Trypanosoma cruzi Tc00.1047053507811.60 (Vesicle-associated membrane protein, putative) [Q4DDN8]

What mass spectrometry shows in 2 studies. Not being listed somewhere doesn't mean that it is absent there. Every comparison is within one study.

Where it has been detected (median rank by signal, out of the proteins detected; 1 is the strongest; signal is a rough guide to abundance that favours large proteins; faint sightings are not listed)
  amastigotes — no. 410 of 4700 (1 study)
  epimastigotes — no. 590 of 7500 (1 study)
  trypomastigotes — no. 400 of 3400 (1 study)
  cultured cells — no. 520 of 1900 (1 study)
  cultured cells — no. 620 of 1900 (1 study)